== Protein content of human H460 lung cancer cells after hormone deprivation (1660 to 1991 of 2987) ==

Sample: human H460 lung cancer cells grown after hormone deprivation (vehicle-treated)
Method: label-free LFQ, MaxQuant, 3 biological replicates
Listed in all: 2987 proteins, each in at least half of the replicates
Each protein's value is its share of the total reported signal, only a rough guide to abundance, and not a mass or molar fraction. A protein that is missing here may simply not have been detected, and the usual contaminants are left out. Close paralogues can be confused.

1660. FKBP9, Peptidyl-prolyl cis-trans isomerase FKBP9 | 92 ppm
1661. MRPL58, Large ribosomal subunit protein mL62 | 92 ppm
1662. STT3A, Dolichyl-diphosphooligosaccharide--protein glycosyltransferase subunit STT3A | 92 ppm
1663. CKB, Creatine kinase B-type | 92 ppm
1664. RANBP3, Ran-binding protein 3 | 92 ppm
1665. RO60, RNA-binding protein RO60 | 92 ppm
1666. PHAX, Phosphorylated adapter RNA export protein | 92 ppm
1667. HCCS, Holocytochrome c-type synthase | 92 ppm
1668. IWS1, Protein IWS1 homolog | 92 ppm
1669. REEP5, Receptor expression-enhancing protein 5 | 92 ppm
1670. MRPL3, Large ribosomal subunit protein uL3m | 91 ppm
1671. ATP6AP1, V-type proton ATPase subunit S1 | 91 ppm
1672. CDK5RAP3, CDK5 regulatory subunit-associated protein 3 | 91 ppm
1673. SDAD1, Protein SDA1 homolog | 91 ppm
1674. HNRNPLL, Heterogeneous nuclear ribonucleoprotein L-like | 91 ppm
1675. CLPP, ATP-dependent Clp protease proteolytic subunit, mitochondrial | 91 ppm
1676. GIGYF2, GRB10-interacting GYF protein 2 | 91 ppm
1677. SEC61G, Protein transport protein Sec61 subunit gamma | 91 ppm
1678. ALDH1B1, Aldehyde dehydrogenase X, mitochondrial | 91 ppm
1679. SMC2, Structural maintenance of chromosomes protein 2 | 91 ppm
1680. NOL10, Nucleolar protein 10 | 91 ppm
1681. MRPS7, Small ribosomal subunit protein uS7m | 91 ppm
1682. CXADR, Coxsackievirus and adenovirus receptor | 90 ppm
1683. GORASP2, Golgi reassembly-stacking protein 2 | 90 ppm
1684. GFM1, Elongation factor G, mitochondrial | 90 ppm
1685. SLC12A2, Solute carrier family 12 member 2 | 90 ppm
1686. RBM17, Splicing factor 45 | 90 ppm
1687. RECQL, ATP-dependent DNA helicase Q1 | 90 ppm
1688. VASP, Vasodilator-stimulated phosphoprotein | 90 ppm
1689. CDK1, Cyclin-dependent kinase 1 | 90 ppm
1690. LRRC40, Leucine-rich repeat-containing protein 40 | 90 ppm
1691. PML, Protein PML | 90 ppm
1692. MLLT11, Protein AF1q | 90 ppm
1693. GPX8, Probable glutathione peroxidase 8 | 90 ppm
1694. USP5, Ubiquitin carboxyl-terminal hydrolase 5 | 90 ppm
1695. FAM98B, Protein FAM98B | 89 ppm
1696. SEC23A, Protein transport protein Sec23A | 89 ppm
1697. OAS1, 2'-5'-oligoadenylate synthase 1 | 89 ppm
1698. GATAD2A, Transcriptional repressor p66-alpha | 89 ppm
1699. GBE1, 1,4-alpha-glucan-branching enzyme | 89 ppm
1700. COX7A2L, Cytochrome c oxidase subunit 7A2-like, mitochondrial | 89 ppm
1701. ARL6IP4, ADP-ribosylation factor-like protein 6-interacting protein 4 | 89 ppm
1702. TOMM7, Mitochondrial import receptor subunit TOM7 homolog | 89 ppm
1703. BCL2L13, Bcl-2-like protein 13 | 89 ppm
1704. SEPHS1, Selenide, water dikinase 1 | 88 ppm
1705. DDX52, Probable ATP-dependent RNA helicase DDX52 | 88 ppm
1706. CSNK2A1/CSNK2A3, Casein kinase II subunit alpha | 88 ppm
1707. LAMB1, Laminin subunit beta-1 | 88 ppm
1708. EXOSC4, Exosome complex component RRP41 | 88 ppm
1709. DCTN1, Dynactin subunit 1 | 88 ppm
1710. RFC1, Replication factor C subunit 1 | 88 ppm
1711. PIR, Pirin | 88 ppm
1712. NUP85, Nuclear pore complex protein Nup85 | 88 ppm
1713. ISY1, Pre-mRNA-splicing factor ISY1 homolog | 88 ppm
1714. AHCYL1, S-adenosylhomocysteine hydrolase-like protein 1 | 88 ppm
1715. UFD1, Ubiquitin recognition factor in ER-associated degradation protein 1 | 88 ppm
1716. ITPRIP, Inositol 1,4,5-trisphosphate receptor-interacting protein | 87 ppm
1717. EIF4G2, Eukaryotic translation initiation factor 4 gamma 2 | 87 ppm
1718. NT5DC1, 5'-nucleotidase domain-containing protein 1 | 87 ppm
1719. TEX10, Testis-expressed protein 10 | 87 ppm
1720. PBXIP1, Pre-B-cell leukemia transcription factor-interacting protein 1 | 87 ppm
1721. KNOP1, Lysine-rich nucleolar protein 1 | 86 ppm
1722. PRRC1, Protein PRRC1 | 86 ppm
1723. NDUFC2, NADH dehydrogenase [ubiquinone] 1 subunit C2 | 86 ppm
1724. SLC4A7, Sodium bicarbonate cotransporter 3 | 86 ppm
1725. CHLSN, Protein cholesin | 86 ppm
1726. TTC1, Tetratricopeptide repeat protein 1 | 86 ppm
1727. ECI2, Enoyl-CoA delta isomerase 2 | 86 ppm
1728. MCU, Calcium uniporter protein, mitochondrial | 86 ppm
1729. PITRM1, Presequence protease, mitochondrial | 86 ppm
1730. MRPL46, Large ribosomal subunit protein mL46 | 86 ppm
1731. XRCC1, DNA repair protein XRCC1 | 86 ppm
1732. SPART, Spartin | 86 ppm
1733. ACBD5, Acyl-CoA-binding domain-containing protein 5 | 86 ppm
1734. CEP170, Centrosomal protein of 170 kDa | 86 ppm
1735. HTATSF1, 17S U2 SnRNP complex component HTATSF1 | 85 ppm
1736. ADK, Adenosine kinase | 85 ppm
1737. RAD21, Double-strand-break repair protein rad21 homolog | 85 ppm
1738. LIMA1, LIM domain and actin-binding protein 1 | 85 ppm
1739. CWC27, Spliceosome-associated protein CWC27 homolog | 85 ppm
1740. SQOR, Sulfide:quinone oxidoreductase, mitochondrial | 85 ppm
1741. CPD, Carboxypeptidase D | 85 ppm
1742. ISOC2, Isochorismatase domain-containing protein 2 | 85 ppm
1743. NDUFB9, NADH dehydrogenase [ubiquinone] 1 beta subcomplex subunit 9 | 84 ppm
1744. SEC24C, Protein transport protein Sec24C | 84 ppm
1745. RALA, Ras-related protein Ral-A | 84 ppm
1746. CD70, CD70 antigen | 84 ppm
1747. ZWILCH, Protein zwilch homolog | 84 ppm
1748. CHAMP1, Chromosome alignment-maintaining phosphoprotein 1 | 84 ppm
1749. COLGALT1, Procollagen galactosyltransferase 1 | 84 ppm
1750. GTF2A1, Transcription initiation factor IIA subunit 1 | 84 ppm
1751. TXLNA, Alpha-taxilin | 84 ppm
1752. ACADSB, Short/branched chain specific acyl-CoA dehydrogenase, mitochondrial | 84 ppm
1753. SDCBP, Syntenin-1 | 84 ppm
1754. NOM1, Nucleolar MIF4G domain-containing protein 1 | 84 ppm
1755. EIF2B5, Translation initiation factor eIF2B subunit epsilon | 84 ppm
1756. TMX3, Protein disulfide-isomerase TMX3 | 83 ppm
1757. ABCF2, ATP-binding cassette sub-family F member 2 | 83 ppm
1758. VPS26A, Vacuolar protein sorting-associated protein 26A | 83 ppm
1759. NUP54, Nucleoporin p54 | 83 ppm
1760. SLC25A11, Mitochondrial 2-oxoglutarate/malate carrier protein | 83 ppm
1761. CIAO2B, Cytosolic iron-sulfur assembly component 2B | 83 ppm
1762. POLDIP3, Polymerase delta-interacting protein 3 | 83 ppm
1763. NES, Nestin | 83 ppm
1764. SFXN3, Sideroflexin-3 | 83 ppm
1765. RNASEH2C, Ribonuclease H2 subunit C | 83 ppm
1766. WDR5, WD repeat-containing protein 5 | 83 ppm
1767. COA7, Cytochrome c oxidase assembly factor 7 | 83 ppm
1768. STT3B, Dolichyl-diphosphooligosaccharide--protein glycosyltransferase subunit STT3B | 83 ppm
1769. MAVS, Mitochondrial antiviral-signaling protein | 83 ppm
1770. ANTXR1, Anthrax toxin receptor 1 | 82 ppm
1771. MPHOSPH6, M-phase phosphoprotein 6 | 82 ppm
1772. SKIC8, Superkiller complex protein 8 | 82 ppm
1773. SPR, Sepiapterin reductase | 82 ppm
1774. FASTKD2, FAST kinase domain-containing protein 2, mitochondrial | 82 ppm
1775. NOL6, Nucleolar protein 6 | 82 ppm
1776. SEPTIN10, Septin-10 | 82 ppm
1777. MRPS27, Small ribosomal subunit protein mS27 | 82 ppm
1778. NDUFA9, NADH dehydrogenase [ubiquinone] 1 alpha subcomplex subunit 9, mitochondrial | 82 ppm
1779. NUP133, Nuclear pore complex protein Nup133 | 82 ppm
1780. PGP, Glycerol-3-phosphate phosphatase | 82 ppm
1781. PPIE, Peptidyl-prolyl cis-trans isomerase E | 82 ppm
1782. POP1, Ribonucleases P/MRP protein subunit POP1 | 81 ppm
1783. PLOD3, Multifunctional procollagen lysine hydroxylase and glycosyltransferase LH3 | 81 ppm
1784. WTAP, Pre-mRNA-splicing regulator WTAP | 81 ppm
1785. NUP160, Nuclear pore complex protein Nup160 | 81 ppm
1786. PUS7, Pseudouridylate synthase 7 homolog | 81 ppm
1787. NIBAN1, Protein Niban 1 | 81 ppm
1788. MRPL44, Large ribosomal subunit protein mL44 | 81 ppm
1789. CDC23, Cell division cycle protein 23 homolog | 80 ppm
1790. COPS2, COP9 signalosome complex subunit 2 | 80 ppm
1791. THOC1, THO complex subunit 1 | 80 ppm
1792. HIGD2A, HIG1 domain family member 2A, mitochondrial | 80 ppm
1793. ACSL4, Long-chain-fatty-acid--CoA ligase 4 | 80 ppm
1794. KRR1, KRR1 small subunit processome component homolog | 80 ppm
1795. GNL3L, Guanine nucleotide-binding protein-like 3-like protein | 80 ppm
1796. PPP4R3A, Serine/threonine-protein phosphatase 4 regulatory subunit 3A | 80 ppm
1797. SNRPB2, U2 small nuclear ribonucleoprotein B'' | 80 ppm
1798. P3H1, Prolyl 3-hydroxylase 1 | 80 ppm
1799. LIG1, DNA ligase 1 | 80 ppm
1800. PPHLN1, Periphilin-1 | 80 ppm
1801. TOMM5, Mitochondrial import receptor subunit TOM5 homolog | 80 ppm
1802. ILVBL, 2-hydroxyacyl-CoA lyase 2 | 80 ppm
1803. IPO9, Importin-9 | 80 ppm
1804. PBK, Lymphokine-activated killer T-cell-originated protein kinase | 80 ppm
1805. CENPF, Centromere protein F | 79 ppm
1806. PPP1R8, Nuclear inhibitor of protein phosphatase 1 | 79 ppm
1807. KRI1, Protein KRI1 homolog | 79 ppm
1808. PRKAR2A, cAMP-dependent protein kinase type II-alpha regulatory subunit | 79 ppm
1809. MTA2, Metastasis-associated protein MTA2 | 79 ppm
1810. GET3, ATPase GET3 | 79 ppm
1811. COMT, Catechol O-methyltransferase | 79 ppm
1812. SARS2, Serine--tRNA ligase, mitochondrial | 79 ppm
1813. CARM1, Histone-arginine methyltransferase CARM1 | 79 ppm
1814. RAB18, Ras-related protein Rab-18 | 79 ppm
1815. STAT1, Signal transducer and activator of transcription 1-alpha/beta | 79 ppm
1816. GPAT3, Glycerol-3-phosphate acyltransferase 3 | 79 ppm
1817. CHCHD5, Coiled-coil-helix-coiled-coil-helix domain-containing protein 5 | 78 ppm
1818. MCCC2, Methylcrotonoyl-CoA carboxylase beta chain, mitochondrial | 78 ppm
1819. ZNF830, Zinc finger protein 830 | 78 ppm
1820. UBE2K, Ubiquitin-conjugating enzyme E2 K | 78 ppm
1821. CLU, Clusterin | 78 ppm
1822. LAMA1, Laminin subunit alpha-1 | 78 ppm
1823. CTNNBL1, Beta-catenin-like protein 1 | 78 ppm
1824. MDN1, Midasin | 78 ppm
1825. MSH6, DNA mismatch repair protein Msh6 | 78 ppm
1826. CPSF3, Cleavage and polyadenylation specificity factor subunit 3 | 78 ppm
1827. MRPL38, Large ribosomal subunit protein mL38 | 78 ppm
1828. POLR1A, DNA-directed RNA polymerase I subunit RPA1 | 77 ppm
1829. RAB13, Ras-related protein Rab-13 | 77 ppm
1830. NCAPD2, Condensin complex subunit 1 | 77 ppm
1831. RFC2, Replication factor C subunit 2 | 77 ppm
1832. PACSIN3, Protein kinase C and casein kinase substrate in neurons protein 3 | 77 ppm
1833. UBE2A, Ubiquitin-conjugating enzyme E2 A | 77 ppm
1834. NIP7, 60S ribosome subunit biogenesis protein NIP7 homolog | 77 ppm
1835. SRPK1, SRSF protein kinase 1 | 77 ppm
1836. MRPL24, Large ribosomal subunit protein uL24m | 77 ppm
1837. DHX30, ATP-dependent RNA helicase DHX30 | 77 ppm
1838. NCLN, BOS complex subunit NCLN | 77 ppm
1839. TGFBI, Transforming growth factor-beta-induced protein ig-h3 | 77 ppm
1840. ITGAV, Integrin alpha-V | 77 ppm
1841. RBMS1, RNA-binding motif, single-stranded-interacting protein 1 | 77 ppm
1842. CCDC137, Coiled-coil domain-containing protein 137 | 77 ppm
1843. CMPK1, UMP-CMP kinase | 77 ppm
1844. PSMD5, 26S proteasome non-ATPase regulatory subunit 5 | 77 ppm
1845. ADD1, Alpha-adducin | 76 ppm
1846. AP1B1, AP-1 complex subunit beta-1 | 76 ppm
1847. FECH, Ferrochelatase, mitochondrial | 76 ppm
1848. GSS, Glutathione synthetase | 76 ppm
1849. WDHD1, WD repeat and HMG-box DNA-binding protein 1 | 76 ppm
1850. ASS1, Argininosuccinate synthase | 76 ppm
1851. MTX1, Metaxin-1 | 76 ppm
1852. MPST, 3-mercaptopyruvate sulfurtransferase | 76 ppm
1853. DHX37, Probable ATP-dependent RNA helicase DHX37 | 76 ppm
1854. EXOSC2, Exosome complex component RRP4 | 76 ppm
1855. MMTAG2, Multiple myeloma tumor-associated protein 2 | 76 ppm
1856. AIFM2, Ferroptosis suppressor protein 1 | 76 ppm
1857. NOC3L, Nucleolar complex protein 3 homolog | 76 ppm
1858. DDX41, Probable ATP-dependent RNA helicase DDX41 | 75 ppm
1859. NAA50, N-alpha-acetyltransferase 50 | 75 ppm
1860. MBD2, Methyl-CpG-binding domain protein 2 | 75 ppm
1861. DHX36, ATP-dependent DNA/RNA helicase DHX36 | 75 ppm
1862. HK2, Hexokinase-2 | 75 ppm
1863. OGT, UDP-N-acetylglucosamine--peptide N-acetylglucosaminyltransferase 110 kDa subunit | 75 ppm
1864. NUDT9, ADP-ribose pyrophosphatase, mitochondrial | 75 ppm
1865. PELO, Protein pelota homolog | 75 ppm
1866. MRPL43, Large ribosomal subunit protein mL43 | 75 ppm
1867. TUBB6, Tubulin beta-6 chain | 75 ppm
1868. STX7, Syntaxin-7 | 75 ppm
1869. MRPL11, Large ribosomal subunit protein uL11m | 75 ppm
1870. MRPL4, Large ribosomal subunit protein uL4m | 75 ppm
1871. NUDT5, ADP-sugar pyrophosphatase | 75 ppm
1872. BACC1, BPTF-associated chromatin complex component 1 | 75 ppm
1873. COPS4, COP9 signalosome complex subunit 4 | 74 ppm
1874. DNAAF5, Dynein axonemal assembly factor 5 | 74 ppm
1875. RAB35, Ras-related protein Rab-35 | 74 ppm
1876. PSMG3, Proteasome assembly chaperone 3 | 74 ppm
1877. HRAS, GTPase HRas | 74 ppm
1878. APOO, MICOS complex subunit MIC26 | 74 ppm
1879. ABCG2, Broad substrate specificity ATP-binding cassette transporter ABCG2 | 74 ppm
1880. IMPDH1, Inosine-5'-monophosphate dehydrogenase 1 | 74 ppm
1881. UBR4, E3 ubiquitin-protein ligase UBR4 | 74 ppm
1882. HP1BP3, Heterochromatin protein 1-binding protein 3 | 74 ppm
1883. TNFRSF10A, Tumor necrosis factor receptor superfamily member 10A | 74 ppm
1884. FKBP8, Peptidyl-prolyl cis-trans isomerase FKBP8 | 74 ppm
1885. CSNK2A2, Casein kinase II subunit alpha' | 73 ppm
1886. FDX1, Adrenodoxin, mitochondrial | 73 ppm
1887. EXOSC8, Exosome complex component RRP43 | 73 ppm
1888. APP, Amyloid-beta precursor protein | 73 ppm
1889. ANK3, Ankyrin-3 | 73 ppm
1890. PC, Pyruvate carboxylase, mitochondrial | 73 ppm
1891. MAGT1, Dolichyl-diphosphooligosaccharide--protein glycosyltransferase subunit MAGT1 | 73 ppm
1892. DDT/DDTL, D-dopachrome decarboxylase | 73 ppm
1893. MRPS25, Small ribosomal subunit protein mS25 | 73 ppm
1894. GTF3C4, General transcription factor 3C polypeptide 4 | 73 ppm
1895. NCOA5, Nuclear receptor coactivator 5 | 73 ppm
1896. PFDN4, Prefoldin subunit 4 | 73 ppm
1897. RAB3D, Ras-related protein Rab-3D | 72 ppm
1898. PAPOLA, Poly(A) polymerase alpha | 72 ppm
1899. EXOSC9, Exosome complex component RRP45 | 72 ppm
1900. CAPN2, Calpain-2 catalytic subunit | 72 ppm
1901. CD99L2, CD99 antigen-like protein 2 | 72 ppm
1902. CMAS, N-acylneuraminate cytidylyltransferase | 72 ppm
1903. PNO1, RNA-binding protein PNO1 | 72 ppm
1904. CSTF3, Cleavage stimulation factor subunit 3 | 72 ppm
1905. PDCD6IP, Programmed cell death 6-interacting protein | 72 ppm
1906. UBXN1, UBX domain-containing protein 1 | 72 ppm
1907. GLYR1, Cytokine-like nuclear factor N-PAC | 72 ppm
1908. SEH1L, Nucleoporin SEH1 | 72 ppm
1909. RAB8A, Ras-related protein Rab-8A | 72 ppm
1910. RTF2, Replication termination factor 2 | 71 ppm
1911. WDR4, tRNA (guanine-N(7)-)-methyltransferase non-catalytic subunit WDR4 | 71 ppm
1912. DYNC1LI2, Cytoplasmic dynein 1 light intermediate chain 2 | 71 ppm
1913. CUX1, Homeobox protein cut-like 1 | 71 ppm
1914. ARFIP1, Arfaptin-1 | 71 ppm
1915. PRPF31, U4/U6 small nuclear ribonucleoprotein Prp31 | 71 ppm
1916. TRIM56, E3 ubiquitin-protein ligase TRIM56 | 71 ppm
1917. METAP1, Methionine aminopeptidase 1 | 71 ppm
1918. SREK1, Splicing regulatory glutamine/lysine-rich protein 1 | 71 ppm
1919. METTL3, N(6)-adenosine-methyltransferase catalytic subunit METTL3 | 71 ppm
1920. SHTN1, Shootin-1 | 71 ppm
1921. ATL2, Atlastin-2 | 71 ppm
1922. LAMA5, Laminin subunit alpha-5 | 71 ppm
1923. RPRD1A, Regulation of nuclear pre-mRNA domain-containing protein 1A | 71 ppm
1924. MAN2A1, Alpha-mannosidase 2 | 70 ppm
1925. NAA15, N-alpha-acetyltransferase 15, NatA auxiliary subunit | 70 ppm
1926. IGBP1, Immunoglobulin-binding protein 1 | 70 ppm
1927. UTP3, Something about silencing protein 10 | 70 ppm
1928. FLAD1, FAD synthase | 70 ppm
1929. SIN3A, Paired amphipathic helix protein Sin3a | 70 ppm
1930. HSD17B11, Estradiol 17-beta-dehydrogenase 11 | 70 ppm
1931. ENOPH1, Enolase-phosphatase E1 | 70 ppm
1932. DYNLT1, Dynein light chain Tctex-type 1 | 70 ppm
1933. BID, BH3-interacting domain death agonist | 70 ppm
1934. ATP5MG, ATP synthase F(0) complex subunit g, mitochondrial | 70 ppm
1935. FLOT1, Flotillin-1 | 70 ppm
1936. ELOVL1, Very long chain fatty acid elongase 1 | 70 ppm
1937. TXNRD2, Thioredoxin reductase 2, mitochondrial | 69 ppm
1938. SLC25A24, Mitochondrial adenyl nucleotide antiporter SLC25A24 | 69 ppm
1939. MRE11, Double-strand break repair protein MRE11 | 69 ppm
1940. ABCF1, ATP-binding cassette sub-family F member 1 | 69 ppm
1941. BIN1, Myc box-dependent-interacting protein 1 | 69 ppm
1942. PPIH, Peptidyl-prolyl cis-trans isomerase H | 69 ppm
1943. LIG3, DNA ligase 3 | 69 ppm
1944. RBM22, Pre-mRNA-splicing factor RBM22 | 69 ppm
1945. MRPL37, Large ribosomal subunit protein mL37 | 69 ppm
1946. MRPS22, Small ribosomal subunit protein mS22 | 69 ppm
1947. THOC2, THO complex subunit 2 | 69 ppm
1948. PIN1, Peptidyl-prolyl cis-trans isomerase NIMA-interacting 1 | 69 ppm
1949. AHNAK2, Protein AHNAK2 | 69 ppm
1950. TRMT61A, tRNA (adenine(58)-N(1))-methyltransferase catalytic subunit TRMT61A | 69 ppm
1951. EIF2AK2, Interferon-induced, double-stranded RNA-activated protein kinase | 69 ppm
1952. PBDC1, Protein PBDC1 | 69 ppm
1953. YARS2, Tyrosine--tRNA ligase, mitochondrial | 69 ppm
1954. ABCB10, ATP-binding cassette sub-family B member 10, mitochondrial | 69 ppm
1955. KDM1A, Lysine-specific histone demethylase 1A | 69 ppm
1956. STX8, Syntaxin-8 | 69 ppm
1957. EFEMP1, EGF-containing fibulin-like extracellular matrix protein 1 | 69 ppm
1958. WDR33, pre-mRNA 3' end processing protein WDR33 | 69 ppm
1959. RIDA, 2-iminobutanoate/2-iminopropanoate deaminase | 68 ppm
1960. RBBP6, E3 ubiquitin-protein ligase RBBP6 | 68 ppm
1961. UFL1, E3 UFM1-protein ligase 1 | 68 ppm
1962. TRIP6, Thyroid receptor-interacting protein 6 | 68 ppm
1963. PIN4, Peptidyl-prolyl cis-trans isomerase NIMA-interacting 4 | 68 ppm
1964. CETN2, Centrin-2 | 68 ppm
1965. ISCU, Iron-sulfur cluster assembly enzyme ISCU | 68 ppm
1966. MRPS2, Small ribosomal subunit protein uS2m | 68 ppm
1967. AQR, RNA helicase aquarius | 68 ppm
1968. RHOT2, Mitochondrial Rho GTPase 2 | 68 ppm
1969. NUP210, Nuclear pore membrane glycoprotein 210 | 68 ppm
1970. ABHD11, sn-1-specific diacylglycerol lipase ABHD11 | 68 ppm
1971. RMDN3, Regulator of microtubule dynamics protein 3 | 67 ppm
1972. MAP1A, Microtubule-associated protein 1A | 67 ppm
1973. ATP6V1E1, V-type proton ATPase subunit E 1 | 67 ppm
1974. COPS6, COP9 signalosome complex subunit 6 | 67 ppm
1975. CKAP5, Cytoskeleton-associated protein 5 | 67 ppm
1976. ZNF787, Zinc finger protein 787 | 67 ppm
1977. SCLY, Selenocysteine lyase | 67 ppm
1978. GLA, Alpha-galactosidase A | 67 ppm
1979. BAG6, Large proline-rich protein BAG6 | 67 ppm
1980. MRM3, rRNA methyltransferase 3, mitochondrial | 67 ppm
1981. DIS3, Exosome complex exonuclease RRP44 | 67 ppm
1982. CD109, CD109 antigen | 67 ppm
1983. CWF19L1, CWF19-like protein 1 | 67 ppm
1984. DNAJC10, DnaJ homolog subfamily C member 10 | 67 ppm
1985. RING1, E3 ubiquitin-protein ligase RING1 | 67 ppm
1986. IGFBP2, Insulin-like growth factor-binding protein 2 | 67 ppm
1987. GTF2E1, General transcription factor IIE subunit 1 | 67 ppm
1988. TOP2B, DNA topoisomerase 2-beta | 67 ppm
1989. IVD, Isovaleryl-CoA dehydrogenase, mitochondrial | 67 ppm
1990. JUNB, Transcription factor JunB | 66 ppm
1991. SUPT5H, Transcription elongation factor SPT5 | 66 ppm